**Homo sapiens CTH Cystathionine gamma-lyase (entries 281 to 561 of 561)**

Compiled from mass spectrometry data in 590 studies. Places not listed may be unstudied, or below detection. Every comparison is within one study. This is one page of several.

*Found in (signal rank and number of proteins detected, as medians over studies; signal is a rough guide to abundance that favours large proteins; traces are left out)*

* foreskin fibroblasts	#4400 of 7200 (1 study)
* melanoma cells	#4500 of 7400 (1 study)
* HCCLM3 cells	#4000 of 5800 (1 study)
* esophagus	#4100 of 6000 (1 study)
* germinal vesicle oocytes	#4100 of 6000 (1 study)
* pluripotent stem cells	#4000 of 5600 (1 study)
* A549 cells (Homo sapiens with Simian adenovirus Y25 with Severe acute respiratory syndrome coronavirus 2)	#4200 of 6400 (1 study)
* lung	#5200 of 9800 (2 studies, 4600 to 5900)
* Flp-In T-REx 293 cells	#4800 of 8300 (1 study)
* HT-29 cells	#4800 of 8300 (4 studies, 3800 to 5400)
* GAMG cells	#4500 of 7000 (2 studies, 4000 to 4900)
* SW480 cells	#4700 of 7900 (5 studies, 3400 to 5300)
* umbilical vein endothelial cells	#4400 of 6700 (1 study)
* colon cancer cells	#4300 of 6100 (1 study)
* colorectal cancer organoids	#4300 of 6200 (1 study)
* renal proximal tubular epithelial cells	#4700 of 7500 (1 study)
* SW620 cells	#4900 of 7900 (1 study)
* renal proximal tubular epithelial cells (Homo sapiens with BK polyomavirus)	#4800 of 7500 (1 study)
* MM.1S cells	#4900 of 7600 (2 studies, 4700 to 5000)
* KBM-7 cells	#4900 of 7500 (1 study)
* BLM cells	#5000 of 7700 (1 study)
* OCI-Ly1 cells	#5100 of 7900 (1 study)
* induced neurons	#5000 of 7600 (3 studies, 2000 to 5500)
* Mast97 cells	#5500 of 8700 (1 study)
* SK-MEL-147 cells	#5300 of 8000 (1 study)
* OV81.2 cells	#5000 of 7200 (1 study)
* hippocampal graft (Homo sapiens with Mus musculus)	#5200 of 7600 (1 study)
* COR-L24 cells	#5600 of 8500 (1 study)
* iPSC-derived neural cells	#5600 of 8300 (1 study)
* LS1034 cells	#5500 of 7900 (1 study)
* KYSE-270 cells	#5700 of 8300 (1 study)

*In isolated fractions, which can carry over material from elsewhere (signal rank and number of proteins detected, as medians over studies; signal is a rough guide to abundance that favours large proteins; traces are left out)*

* primary hepatocytes, culture medium	#170 of 870 (1 study)
* LoVo cells, culture medium	#290 of 2100 (1 study)
* MEG-01 cells, secretome	#310 of 2300 (1 study)
* liver, S9 fraction	#190 of 850 (1 study)
* retina, lysis buffer extract	#460 of 4400 (1 study)
* JEG-3 cells, extracellular vesicles (Homo sapiens with Zika virus)	#290 of 1600 (1 study)
* liver, RIPA-soluble fraction	#340 of 2200 (1 study)
* JEG-3 cells, extracellular vesicles	#420 of 1600 (1 study)
* angular gyrus, sarkosyl-insoluble fraction	#670 of 4000 (1 study)
* retinal pigment epithelium, mitochondria-enriched fraction	#770 of 4100 (1 study)
* K562 cells, NP-40-soluble fraction	#1000 of 5400 (1 study)
* HEK293 cells, soluble fraction	#900 of 4200 (1 study)
* glioblastoma cells, culture medium	#680 of 2300 (1 study)
* retina, RIPA buffer extract	#1000 of 4600 (1 study)
* liver, microsomes	#1100 of 3800 (1 study)
* HEK293 cells, cytosol	#1000 of 3500 (1 study)

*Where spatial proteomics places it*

* cytosol	U2OS cells, Flp-In 293 cells, HEK293 cells, SGBS adipocytes, SGBS preadipocytes

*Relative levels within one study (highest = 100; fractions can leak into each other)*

* CAL-51 cells 100, HCC1143 cells 45, HCC1419 cells 39, HCC38 cells 29, down to MDA-MB-157 cells 20
* MDA-MB-231 cells 100, MDA-MB-468 cells 31, HCC2157 cells 28, MDA-MB-453 cells 25, down to BT-549 cells 18
* hepatocytes 100, Kupffer cells 1, hepatic stellate cells 1
* induced pluripotent stem cells 100, embryoid bodies 69, foreskin fibroblasts 27
* induced pluripotent stem cells 100, HT-29 cells 30, RKO cells 20
* embryoid bodies 100, embryonic stem cells 96, foreskin fibroblasts 50
* RPMI-7951 cells 100, G-361 cells 93, A375 cells 77, SK-MEL-3 cells 53, down to SK-MEL-1 cells 17
* MN-60 cells 100, CCRF-SB cells 70, COG-LL-356h cells 65, TANOUE cells 56, down to COG-LL-394h cells 11
* 2102Ep cells 100, embryonic stem cells 51
* NUGC cells 100, MKN cells 47
* iPSC-derived endothelial cells 100, induced pluripotent stem cells 91
* HEK293T cells 100, SK-N-AS cells 34, Jurkat cells 31, CAL-33 cells 15
* HEK293T cells 100, U2OS cells 80, HCT116 cells 54, RPE1 cells 17
* HepG2 cells 100, PLC/PRF/5 cells 88, HuH-6 cells 46, HuH-1 cells 40, down to PH5CH hepatocytes 2
* NCI-H2030 cells 100, K562 cells 65, SK-MEL-2 cells 16, A431 cells 15, down to MCF7 cells 2
* SW1990 cells 100, MIA PaCa-2 cells 85, AsPC-1 cells 74, HPAC cells 39, down to Panc 10.05 cells 5
* HepG2 cells 100, LNCaP cells 45, RKO cells 41, HEK293 cells 18, down to A549 cells 1
* HepG2 cells 100, PLC/PRF/5 cells 87, Huh-6 cells 46, HuH-1 cells 40, down to PH5CH cells 2
* CaOV3 cells 100, IGROV1 cells 31, OVSAHO cells 20, SK-OV-3 cells 18, down to A2780 cells 6
* fractions of neural stem cells: cytosol 100, whole 76, nucleus 25
* K562 cells 100, MOLM-16 cells 64, NOMO-1 cells 4
* fractions of HEK293T cells: REEP5-positive ER membrane vesicles 100, microsomes 54, whole 47

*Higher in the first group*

* human A375 melanoma cells; A922500 (DGAT1 inhibitor, 72 h) vs untreated: 1.5× (n=3)
* human A375 melanoma cells; vemurafenib (24 h) vs untreated: 2.3× (n=3)
* human A431 epidermoid carcinoma cells; gefitinib (48 h) vs untreated, both with BCL6 siRNA: 1.5× (n=3)
* differentiated polarized monolayers of human ARPE-19 cells; LPS (24 h) vs untreated: 1.9× (n=3)
* primary B cells isolated from human peripheral blood and cultured; EBV infection (7 days) vs uninfected: 1.5× (n=3)
* primary B cells isolated from human peripheral blood and cultured; EBV infection (14 days) vs uninfected: 2.1× (n=3)
* primary B cells isolated from human peripheral blood and cultured; EBV infection (28 days) vs uninfected: 3× (n=3)
* brain organoids derived from human induced pluripotent stem cells; prototypic OROV BeAn infection vs mock: 1.5× (n=3)
* human Calu-3 cells; SARS-CoV-2 infection (24 h) vs mock: 1.5× (n=3)
* chronically stimulated human primary CD8+ T cells expanded in culture; TWS119 (7 µmol/L) vs DMSO: 1.6× (n=3)
* human cerebral organoids derived from stem cells; day 120 vs day 0 of differentiation: 1.4× (n=4)
* human CHLA-10 Ewing sarcoma cells with doxycycline-inducible EWSR1-FLI1 shRNA; doxycycline-induced EWSR1-FLI1 knockdown vs untreated: 1.6× (n=3)
* differentiated epithelial cells of human colon organoids grown in vitro vs stem cells of human colon organoids grown in vitro; differentiated cells vs stem cells: 1.6× (n=3)
* cultured human cells; Toxoplasma gondii infection vs uninfected: 1.8× (n=6)
* cultured human cells; covalent PIN1 inhibitor CL41 vs DMSO: 1.4× (n=2)
* cultured human cells (FamC set); Torin plus CK2 inhibitor vs Torin alone: 1.3× (n=4)
* cultured human cells; FBL knockdown vs scrambled control, 96 h: 1.6× (n=3)
* human cultured cells; cysteine vs untreated: 3.6× (n=3)
* human DU145 prostate cancer cells; GC7 vs untreated: 1.8× (n=3)
* embryoid bodies differentiated from human HS980 embryonic stem cells vs human HS980 embryonic stem cells; embryoid body differentiation vs undifferentiated stem cells: 1.3× (n=3)
* patient-derived GNS166 glioma stem cells cultured as adherent neural stem cell cultures; 5 µM FRB44 vs untreated: 2.4× (n=4)
* patient-derived GNS166 glioma stem cells cultured as adherent neural stem cell cultures; 5 µM FRB56 vs untreated: 2.4× (n=4)
* human HCT116 cells with auxin-inducible degron-tagged UPF1; auxin-induced UPF1 depletion (15 h) vs DMSO: 1.6× (n=5)
* human HCT116 cells with auxin-inducible degron-tagged UPF1; auxin-induced UPF1 depletion (24 h) vs DMSO: 1.5× (n=4)
* human Flp-In T-REx HEK293 cells inducibly expressing V5-FLAG-tagged GCase or empty vector; E326K GCase overexpression vs empty vector: 1.4× (n=2)
* human Flp-In T-REx HEK293 cells inducibly expressing V5-FLAG-tagged GCase or empty vector; L444P GCase overexpression vs empty vector: 1.4× (n=2)
* human HEK293 cells; MVO26630 (AEP inhibitor, 24 h) vs untreated: 1.6× (n=3)
* human HEK293 cells; MFN2 knockout vs wild type: 2× (n=5)
* human HEK293 cells; COX6B1 knockout vs wild type: 2.5× (n=3)
* human HEK293 cells; ATP5F1B knockout vs wild type: 1.6× (n=3)
* human HEK293 cells; SDHA knockout vs control: 1.8× (n=3)
* human HEK cells with inducible His-tagged AFG3L2; doxycycline-induced AFG3L2 E408Q vs uninduced (DMSO): 1.8× (n=5)
* human HEK cells with inducible His-tagged SPG7; doxycycline-induced wild-type SPG7 vs uninduced (DMSO): 2× (n=5)
* human HEK cells with inducible His-tagged SPG7; doxycycline-induced SPG7 E409Q vs uninduced (DMSO): 3.3× (n=5)
* human HEK293T cells; DMAC1 knockout vs wild type: 3.1× (n=3)
* human HEK293T cells; NDUFA8 knockout vs wild type: 2.6× (n=3)
* human HEK293T cells; NDUFAF1 knockout vs wild type: 1.8× (n=3)
* human HEK293T cells; NDUFAF4 knockout vs wild type: 2.8× (n=3); this study has 4 more such comparisons
* human HEK293T cells; 15 µM BI8626 (24 h) vs DMSO vehicle: 2× (n=4)
* human HEK293T cells; cysteine-free medium vs complete medium (24 h): 2.1× (n=4)
* human HEK293T cells; cysteine-free vs cysteine-containing medium, LRRC58 siRNA: 2.6× (n=3)
* human hematopoietic stem cells cultured ex vivo; day 11 vs day 7 of culture: 15× (n=4)
* human induced pluripotent stem cells undergoing hepatogenic differentiation; day 12 of HC3X differentiation vs day 0 undifferentiated: 5.1× (n=4)
* human induced pluripotent stem cells undergoing hepatogenic differentiation; day 20 of HC3X differentiation vs day 0 undifferentiated: 6.6× (n=4)
* immature hepatocytes (day 16 of differentiation) derived from human embryonic stem cells; HNF4A DNA-binding domain deletion vs wild type, at day 16: 1.5× (n=4)
* human HT29 colorectal cancer cells; PHD2 and GSTP1 double knockout vs control: 2.6× (n=3)
* human Huh7 hepatoma cells; SARS-CoV infection (48 h) vs mock: 1.3× (n=3)
* human Huh7 cells; 10 µM DUBTAC A1 (48 h) vs DMSO: 1.8× (n=3)
* human Huh7 hepatoma cells; 10 mM FAC vs untreated: 1.6× (n=4)
* human Huh7.5 hepatoma cells transduced with lentivirus; dengue virus 2 infection vs mock, in empty-vector control cells: 3× (n=5)
* human imBMEP-A immortalized bone marrow erythroid progenitor cells; day 7 vs day 0 of differentiation: 2.4× (n=8)
* NP-40-soluble fraction of human IMR90 lung fibroblasts; replicative senescent vs proliferative: 2.1× (n=4)
* NP-40-soluble fraction of human IMR90 lung fibroblasts; replicative senescent vs proliferative, both ATP-supplemented: 1.6× (n=4)
* proliferative early-passage human IMR90 lung fibroblasts; serum starvation (0.01% FBS, 1 day) vs complete medium: 5.6× (n=3)
* proliferative early-passage human IMR90 lung fibroblasts; hydrogen peroxide (2 h, lysed 24 h later) vs untreated: 2.3× (n=3)
* induced hepatocytes differentiated from human iPSCs in culture vs human induced pluripotent stem cells; induced hepatocytes vs iPSCs, both control: 2.9× (n=5)
* H9 human embryonic stem cells differentiating into induced neurons by NGN2 induction; day 1 vs day 0 of neuronal differentiation: 1.4× (n=2)
* H9 human embryonic stem cells differentiating into induced neurons by NGN2 induction; day 2 vs day 0 of neuronal differentiation: 1.4× (n=2)
* human induced pluripotent stem cells 201B7 vs human dermal fibroblasts HDF1388 in culture; iPSC 201B7 vs parental dermal fibroblasts: 3.1× (n=3)
* human jejunal enteroids derived from adult stem cells; apical-out suspension culture vs Matrigel culture, both in differentiation medium for 6 days: 7.6× (n=4)
* human K562 cells with SNORD127 gene inactivated; PMA vs untreated, in SNORD127-inactivated cells: 2.2× (n=3)
* human K562 cells with SNORD98 gene inactivated; PMA vs untreated, in SNORD98-inactivated cells: 1.7× (n=4)
* human K562 cells with SNORD91A gene inactivated; PMA vs untreated, in SNORD91A-inactivated cells: 2.3× (n=4)
* lysosomes isolated by Lyso-IP from human K562 CRISPRi cells (total lysosomal extract); ATP6V1E1 knockdown vs non-targeting control: 1.7× (n=3)
* human imatinib-resistant ImR K562 cells transduced with shRNA; LIN28A shRNA knockdown vs scrambled shRNA: 1.5× (n=3)
* fresh-frozen tumour tissue from patients with liver or bile duct cancers; hepatocellular carcinoma vs intrahepatic cholangiocarcinoma on normal liver: 34× (n=6)
* human LNCaP prostate cancer cells vs human RWPE-1 benign prostate epithelial cells; LNCaP prostate cancer cells vs benign RWPE-1 cells, both in MEM: 6.2× (n=3)
* human LNCaP cells grown in charcoal-stripped serum medium; 10 nM R1881 vs ethanol vehicle: 1.5× (n=3)
* human LNCaP cells; compound T (48 h) vs DMSO: 2.3× (n=3)
* lung tissue of non-small cell lung cancer patients; lung tumor vs normal tumor-adjacent tissue: 1.7× (n=25)
* human MDA-MB-231 triple-negative breast cancer cells; TR-57 (150 nM, 48 h) vs DMSO vehicle: 4.9× (n=11)
* human MDA-MB-231 breast cancer cells vs human MCF-10A breast epithelial cells; MDA-MB-231 triple-negative breast cancer cells vs non-tumorigenic MCF-10A cells: 2.4× (n=9)
* human MM.1S multiple myeloma cells; E14 (1 µM, 18 h) vs DMSO: 1.5× (n=4)
* human MP41 uveal melanoma cells expressing Cas9 with a doxycycline-inducible CDS2 sgRNA; doxycycline-induced CDS2 knockout vs DMSO vehicle: 2.2× (n=3)
* human NCI-H1944 lung adenocarcinoma cells; IFN-γ (48 h) vs no IFN-γ, both with PTP4A1 siRNA: 1.3× (n=3)
* human OCI-Ly8 diffuse large B cell lymphoma cells; EZH2 inhibitor vs DMSO: 2× (n=4)
* human OCI-Ly8 diffuse large B cell lymphoma cells; DOT1L inhibitor plus EZH2 inhibitor vs DMSO: 1.6× (n=4)
* human OE33 oesophageal adenocarcinoma cells; radioresistant OE33R vs parental radiosensitive OE33P: 3× (n=4)
* human OMM2.5 uveal melanoma cells expressing Cas9 with a doxycycline-inducible CDS2 sgRNA; doxycycline-induced CDS2 knockout vs DMSO vehicle: 1.8× (n=3)
* human high-grade serous ovarian cancer cells; BCL2 inhibitor (72 h) vs DMSO: 3× (n=3)
* human P12-ICHIKAWA T-cell acute lymphoblastic leukemia cells; triciribine (6 h) vs DMSO (6 h): 1.4× (n=4)
* human P12-ICHIKAWA T-cell acute lymphoblastic leukemia cells; triciribine (24 h) vs DMSO (24 h): 1.6× (n=4)
* human PANC-1 pancreatic cancer cells; RMC-7977 (168 h) vs DMSO: 1.9× (n=3)
* human pancreatic ductal adenocarcinoma cells; sotorasib (3 days) vs DMSO: 1.7× (n=3)
* human pancreatic ductal adenocarcinoma cells; JWJ-01-306 (3 days) vs DMSO: 1.7× (n=3)
* human pancreatic ductal adenocarcinoma cells; sotorasib plus JWJ-01-306 vs sotorasib alone (3 days): 1.5× (n=3)
* human pancreatic ductal adenocarcinoma cells; sotorasib (5 days) vs DMSO: 2.5× (n=3); this study has 2 more such comparisons
* pancreatic cells differentiated in vitro from human embryonic stem cell line HUES8; day 59 duct-like organoids vs day 13 pancreatic progenitors: 1.5× (n=3)
* human PaTu-8902 pancreatic cancer cells; 500 nM brequinar (7 days) vs DMSO: 1.5× (n=3)
* human PaTu-8902 pancreatic cancer cells; 5 uM brequinar (7 days) vs DMSO: 2.7× (n=3)
* human PC3 prostate cancer cells vs human RWPE-1 benign prostate epithelial cells; PC3 prostate cancer cells vs benign RWPE-1 cells, both in MEM: 3.3× (n=3)
* human PC3 cells; compound T (48 h) vs DMSO: 1.7× (n=3)
* human PC-3 prostate cancer cells; β-boswellic acid (50 µM, 48 h) vs untreated: 1.5× (n=3)
* human ReNcell neural stem cells differentiated into neurons; day 8 vs day 0 of neuronal induction, 2D culture: 1.4× (n=2)
* human ReNcell neural stem cells differentiated into neurons; day 18 vs day 0 of neuronal induction, 2D culture: 2.2× (n=2)
* human ReNcell neural stem cells differentiated into neurons; day 18 vs day 0 of neuronal induction, 3D culture: 1.8× (n=2)
* in vitro differentiated human SGBS adipocytes; 10 µM TBBPA vs DMSO (8 days): 3.2× (n=4)
* in vitro differentiated human SGBS adipocytes; 10 µM TCBPA vs DMSO (8 days): 2.4× (n=4)
* human SH-SY5Y neuroblastoma cells; heterozygous USP7 knockout vs wild type, differentiated: 2.6× (n=3)
* human SH-SY5Y neuroblastoma cells; differentiation for 10 days vs undifferentiated, wild type: 5.1× (n=3)
* human SK-MEL-2 melanoma cells; CDS2 knockout vs control sgRNA: 2× (n=4)
* human SW1222 colorectal cancer cells; hypoxia vs normoxia, both at pH 7.4: 1.6× (n=3)
* human SW1222 colorectal cancer cells; hypoxia vs normoxia, both at pH 6.4: 1.9× (n=3)
* human SW1222 colorectal cancer cells; acidic pH 6.4 vs pH 7.4, both in hypoxia: 1.7× (n=3)
* human SW620 colorectal adenocarcinoma cells; Pladienolide B (1.5 nM, 48 h) vs untreated: 1.3× (n=3)
* in vitro stimulated primary human T cells; chronic vs acute stimulation at day 6: 4.1× (n=3)
* in vitro stimulated primary human T cells; chronic vs acute stimulation at day 8: 5.4× (n=3)
* human TIG-3 diploid fibroblasts and lines derived from them; c-Myc transformed vs immortalized parent line: 3.6× (n=4)
* human U-2 OS osteosarcoma cells; CPSF6 knockdown vs non-silencing control, both at 37 °C: 2× (n=4)
* human U-2 OS osteosarcoma cells; CPSF6 knockdown vs non-silencing control, both at 39 °C: 1.8× (n=4)
* human U-2 OS osteosarcoma cells; 32 °C vs 37 °C in non-silencing control cells: 1.6× (n=4)
* human U2OS cells; Bardoxolone vs DMSO: 1.7× (n=4)
* human VL-17A cells (HepG2 derivative overexpressing alcohol dehydrogenase and CYP2E1); 100 mM ethanol for 48 h vs untreated: 2.3× (n=5)

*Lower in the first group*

* human A549 lung adenocarcinoma cells; bleomycin (60 ug/mL, 72 h) vs DMSO control: 1.7× (n=5)
* human ASC/TERT1 adipose-derived mesenchymal stem cells carrying an empty vector; osteogenic induction for 14 days vs growth medium (day 0), mock control cells: 3.1× (n=3)
* human ASC/TERT1 adipose-derived mesenchymal stem cells carrying a control shRNA vector; osteogenic induction for 14 days vs growth medium (day 0), control shRNA cells: 2.7× (n=3)
* 10-week cortical organoids differentiated from human induced pluripotent stem cells vs human induced pluripotent stem cells (UCLiOO017-A-1 line); cortical organoids (IDMA medium) vs undifferentiated iPSCs: 7.3× (n=3)
* 10-week cortical organoids differentiated from human induced pluripotent stem cells vs human induced pluripotent stem cells (UCLiOO017-A-1 line); cortical organoids (BrainPhys medium) vs undifferentiated iPSCs: 49× (n=3)
* adipocytes differentiated in culture from stromal vascular fraction cells of human subcutaneous adipose tissue; rosiglitazone vs solvent control: 1.7× (n=7)
* embryoid bodies differentiated from human hi12 iPSCs vs human hi12 induced pluripotent stem cells; embryoid bodies vs iPSCs: 1.4× (n=3)
* microdissected parenchymal regions of pancreas from pancreatic ductal adenocarcinoma patients; neoplastic parenchyma vs histologically healthy acinar parenchyma: 2.3× (n=9)
* laser-microdissected epithelial cells from human fallopian tube lesions and high-grade serous carcinoma; invasive carcinoma vs FOXJ1-negative epithelium: 1.8× (n=6)
* human HCC827 lung adenocarcinoma cells; gefitinib-resistant HCC827/GR vs parental HCC827: 2.1× (n=3)
* human HCT116 colon cancer cells; 40 µM berberine vs DMSO control: quantified only in control (n=3, technical repeats)
* human HEK293 cells; MFN2-FLAG re-expression vs MFN2 knockout: 2.1× (n=5)
* human HEK293 cells; AOX expression in COX6B1 knockout vs COX6B1 knockout: 1.5× (n=3)
* human HEK293T cells; chronic heat stress 39 °C for 4 days vs 37 °C, wild type: 5.2× (n=3)
* human HEK293T cells; chronic heat stress 39 °C for 4 days vs 37 °C, Hsp90α knockout: 3.3× (n=3)
* human HEK293T cells; chronic heat stress 39 °C for 4 days vs 37 °C, Hsp90β knockout: 3.3× (n=3)
* human HEK293T cells; cPDS vs untreated: 1.5× (n=5)
* differentiated human HepaRG hepatocyte-like cells; high-dose deoxynivalenol vs DMSO vehicle: 1.9× (n=4)
* 3D spheroids of primary human hepatocytes; two weeks vs one week in culture, untreated: 1.7× (n=3)
* human hiPSC-derived Ngn2-induced neurons vs human hiPSCs; Ngn2-induced neurons (18 days) vs hiPSCs: 4.2× (n=2)
* H9 human embryonic stem cells differentiating into induced neurons by NGN2 induction; day 10 vs day 0 of neuronal differentiation: 1.5× (n=2)
* H9 human embryonic stem cells differentiating into induced neurons by NGN2 induction; day 12 vs day 0 of neuronal differentiation: 1.4× (n=2)
* human iPSC-derived cardiomyocytes; day 60 vs day 5 of maturation, wild type: 18× (n=3)
* human iPSC-derived cardiomyocytes; day 60 vs day 5 of maturation, cTnC D65A mutant: 13× (n=3)
* human induced pluripotent stem cells differentiated into keratinocytes in culture; day 17 of differentiation vs day 0: 2.1× (n=5)
* human induced pluripotent stem cells differentiated into keratinocytes in culture; passage 0 vs day 17 of differentiation: 1.8× (n=5)
* human KOLF2.1J iPSCs differentiated into neurons in culture; day 7 of neuronal differentiation vs undifferentiated iPSCs: 1.9× (n=5)
* human KOLF2.1J iPSCs differentiated into neurons in culture; day 14 of neuronal differentiation vs undifferentiated iPSCs: 1.5× (n=5)
* human KOLF2.1J iPSCs differentiated into neurons in culture; day 21 of neuronal differentiation vs undifferentiated iPSCs: 2.4× (n=5)
* human KOLF2.1J iPSCs differentiated into neurons in culture; day 28 of neuronal differentiation vs undifferentiated iPSCs: 2.9× (n=5)
* human NGN3-inducible iPSC-derived neurons (NGN3m line) differentiated in culture; day 3 vs day 0 of doxycycline-induced NGN3 differentiation: 1.6× (n=3)
* human NGN3-inducible iPSC-derived neurons (NGN3m line) differentiated in culture; day 5 vs day 0 of doxycycline-induced NGN3 differentiation: 2.3× (n=3)
* human iPSC-derived (KOLF2.1J) neurons differentiated for 21 days; HSV-1 (MOI 1, 5 days) vs mock infection: 1.9× (n=3)
* human Ff-I01 iPSCs differentiated into hepatocyte-like cells in 2D culture; day 7 of differentiation vs day 0 iPSCs: 2.5× (n=3)
* human Ff-I01 iPSCs differentiated into hepatocyte-like cells in 2D culture; day 9 of differentiation vs day 0 iPSCs: 1.9× (n=3)
* human Ff-I01 iPSCs differentiated into hepatocyte-like cells in 2D culture; day 11 of differentiation vs day 0 iPSCs: 2.5× (n=3)
* human Ff-I01 iPSCs differentiated into hepatocyte-like cells in 2D culture; day 13 of differentiation vs day 0 iPSCs: 2× (n=3)
* human Ff-I01 iPSCs differentiated into hepatocyte-like cells in 2D culture; day 17 of differentiation vs day 0 iPSCs: 1.7× (n=2)
* human K029A melanoma cells; chronic BRAF-inhibitor resistant vs parental, both DMSO-treated: 4.1× (n=3)
* human K562 leukemia cells; CDS2 knockout vs control sgRNA: 1.6× (n=4)
* liver tissue from patients with hepatocellular carcinoma; hepatocellular carcinoma tumor vs adjacent non-tumor tissue: 8.2× (n=124)
* liver tissue of hepatocellular carcinoma patients; hepatocellular carcinoma tumor vs matched adjacent non-tumor tissue: 5.2× (n=8)
* formalin-fixed paraffin-embedded liver tissue from patients with hepatocellular carcinoma; lymphocyte-rich hepatocellular carcinoma vs adjacent normal tissue: 4.7× (n=13)
* immune cell-depleted cell pellets (tumor, hepatocyte and stromal cells) from liver tissue of patients with hepatocellular carcinoma; hepatocellular carcinoma tumor vs adjacent non-tumorous liver: 4.9× (n=29)
* RIPA-soluble protein fraction of human liver tissue; severe alcohol-related hepatitis vs healthy liver: 2.3× (n=11)
* RIPA-soluble protein fraction of human liver tissue; severe alcohol-related hepatitis vs alcohol-related cirrhosis: 1.7× (n=12)
* RIPA-insoluble protein fraction of human liver tissue; severe alcohol-related hepatitis vs healthy liver: 2.1× (n=11)
* RIPA-insoluble protein fraction of human liver tissue; severe alcohol-related hepatitis vs alcohol-related cirrhosis: 1.6× (n=11)
* early-stage non-small cell lung cancer tumours; large cell neuroendocrine carcinoma vs adenocarcinoma: 1.3× (n=10)
* human MCF-7 breast cancer cells FACS-sorted from 3D spheroids; co-culture with neural progenitor cells vs spheroids alone: 1.3× (n=4)
* human MCF7 breast cancer cells; long-term estrogen-deprived (LTED) vs parental, both serum-starved and unstimulated: quantified only in parental 0 min (n=3)
* human MCF7 breast cancer cells; tamoxifen-resistant (TAMR) cells with 4-hydroxytamoxifen vs parental cells in normal medium: 2.6× (n=3)
* human MDA-MB-231 triple-negative breast cancer cells; cisplatin-resistant vs cisplatin-sensitive: 1.7× (n=3)
* human MDA-MB-231 triple-negative breast cancer cells; cisplatin-resistant vs cisplatin-sensitive: 2.7× (n=3)
* human MDA-MB-231 breast cancer cells; actinomycin D (18 h) vs untreated: 1.6× (n=5)
* human MDA-MB-231 breast cancer cells; CX-5461 (18 h) vs untreated: 1.9× (n=5)
* human MDA-MB-231 triple-negative breast cancer cells; radioresistant vs parental (radiosensitive): 3.9× (n=3)
* neural progenitor cells differentiated from human induced pluripotent stem cells vs human induced pluripotent stem cells; neural progenitor cells vs pluripotent stem cells: 3.2× (n=6)
* formalin-fixed paraffin-embedded pancreas tissue from people; acinar cell carcinoma vs normal: 34× (n=9)
* formalin-fixed paraffin-embedded pancreas tissue from people; pancreatoblastoma vs normal: 16× (n=9)
* human PaTu-8988T pancreatic cancer cells; 500 nM brequinar (24 h) vs DMSO: 1.3× (n=3)
* human PC-3 prostate cancer cells; long-term zinc treatment vs untreated: 43× (n=3)
* bioprinted 3D vascularized placenta barrier tissue models made from primary human trophoblasts and stroma cells; late-stage vs early-stage model: 1.8× (n=3)
* laser-microdissected cells from formalin-fixed prostate tissue of a patient with signet ring cell carcinoma; signet ring carcinoma cells vs non-cancerous epithelial cells: 2.2× (n=3)
* human PSN1 pancreatic cancer cells; JNJ-64619178 plus indisulam (96 h) vs DMSO: 2.4× (n=8)
* human induced pluripotent stem cell-derived retinal pigment epithelium monolayers; 48 h after enzymatic dissociation vs undissociated monolayer: 1.5× (n=3)
* human SH-SY5Y neuroblastoma cells; differentiated vs undifferentiated, wild type: 2× (n=3)
* human SKOV3-IP1 ovarian cancer cells; 500 nM decitabine vs untreated: 2.3× (n=3)
* human SUM159 breast cancer cells; MZ1-resistant vs parental: 1.7× (n=4)
* trophoblast organoids derived from human trophoblast stem cells; BAP1 overexpression vs control: 1.7× (n=3)
* human U1 promonocytic cells latently infected with HIV-1; prostratin vs untreated: 1.3× (n=3)
* human U251 glioblastoma cells under continuous temozolomide treatment; temozolomide for 6 days vs untreated: 2.3× (n=5)

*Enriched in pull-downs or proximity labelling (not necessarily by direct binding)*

* anti-FLAG pull-downs from human 293 cells transfected with FLAG-AK2 vs anti-FLAG pull-downs from human 293 cells transfected with empty vector; FLAG-AK2 pull-down vs empty vector pull-down, both SDA crosslinked in cells: 2.6× (n=3)
* APEX2 proximity-labelling streptavidin pull-downs from human HEK293 Flp-In T-REx cells; APEX2-ULK1 vs APEX2 alone, both with FIP200 siRNA: 3.4× (n=3)

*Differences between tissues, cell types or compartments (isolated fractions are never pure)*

* Homo sapiens; embryonal carcinoma cells vs foreskin fibroblasts: quantified only in EC cells (n=3)
* Homo sapiens CD4+ T cells; nucleus vs cytosol, resting cells: 3.3× lower (n=3)
* Homo sapiens CD4+ T cells; membrane/organelle fraction vs cytosol, resting cells: 2.9× lower (n=3)
* conditioned medium of human DiFi colorectal cancer cells; exomeres vs extracellular vesicle pellet, 2D culture: quantified only in Exomere 2D (n=3)
* conditioned medium of human DiFi colorectal cancer cells; exomeres vs extracellular vesicle pellet, 3D culture: quantified only in Exomere 3D (n=3)
* Homo sapiens; embryonic stem cells vs foreskin fibroblasts: quantified only in hESCs (n=3)
* Homo sapiens; fibroblasts vs iPSCs: 3.6× lower (n=3)
* Homo sapiens; foreskin fibroblasts vs H9 embryonic stem cells: 1.9× lower (n=3)
* Homo sapiens HEK293F cells; nuclear fraction vs cytoplasmic fraction: quantified only in cytoplasm input (n=4)
* Homo sapiens; hepatic stellate cells vs hepatocytes: 120× lower (n=3)
* Homo sapiens; HepG2 cells vs PH5CH hepatocytes: 40× higher (n=3)
* Homo sapiens; HT-29 cells vs iPSCs: 3.3× lower (n=3)
* Homo sapiens; HUVECs vs iPSCs: quantified only in iPSC (n=3)
* Homo sapiens; KURAMOCHI vs CAOV3 cells: 5.6× lower (n=6)
* sorted cells of the IDH1-mutant astrocytoma-derived line LGG275 after growth factor withdrawal; CD44-negative GLAST-negative oligodendrocyte-like cells vs CD44-positive GLAST-positive astrocyte-like cells: 2.2× lower (n=3)
* Homo sapiens; liver sinusoidal endothelial cells vs hepatocytes: quantified only in Hepatocytes (n=3)
* human neural stem cells; nucleus vs whole cell input: 2.8× lower (n=4)
* human neural stem cells; nucleus vs cytosol: 3.7× lower (n=4)
* Homo sapiens; hSYN1::dTomato+ neurons vs SOX2::EGFP+ progenitors at day 60: 1.3× lower (n=3)
* Homo sapiens; hSYN1::dTomato+ neurons vs SOX2::EGFP+ progenitors at day 90: 1.4× lower (n=3)
* Homo sapiens; islets vs exocrine tissue, non-pregnant: 5.1× lower (n=6)
* Homo sapiens; RKO cells vs iPSCs: 5× lower (n=3)
* Homo sapiens; fibroblast-like synoviocytes vs mesenchymal stromal cells: 6.4× lower (n=5)

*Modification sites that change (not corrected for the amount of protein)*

* K141 acetylation (P32929): human HAP1 cells; HDAC3 knockout with catalytically inactive HDAC3 vs wild type: 1.7× lower (n=3)